== Cyp6a17 (Probable cytochrome P450 6a17) in Drosophila melanogaster ==

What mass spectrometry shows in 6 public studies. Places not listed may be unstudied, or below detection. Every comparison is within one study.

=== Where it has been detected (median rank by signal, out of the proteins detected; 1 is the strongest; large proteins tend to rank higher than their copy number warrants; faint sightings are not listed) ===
  larva: rank 2100 of 5100 (2 studies, 700 to 3500)
  head: rank 2300 of 5800 (2 studies, 1400 to 3200)
  S2R+ cells: rank 2300 of 4200 (1 study)
  prepupa: rank 3400 of 6900 (1 study)

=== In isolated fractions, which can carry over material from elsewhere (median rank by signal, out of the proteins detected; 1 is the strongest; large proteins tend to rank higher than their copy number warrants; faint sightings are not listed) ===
  S2 cells, lipid droplets: rank 470 of 4100 (1 study)

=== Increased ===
  adult female Drosophila melanogaster at day 4; Lsp2 RNAi vs lacZ RNAi control: 2.5-fold (n=6)
  whole third instar Drosophila melanogaster larvae; POLγ exonuclease-deficient mtDNA mutator vs tamas wild-type control: 1.5-fold (n=4)
  whole third instar Drosophila melanogaster larvae; heterozygous dilp1 mutation vs mtDNA mutator alone: 1.9-fold (n=4)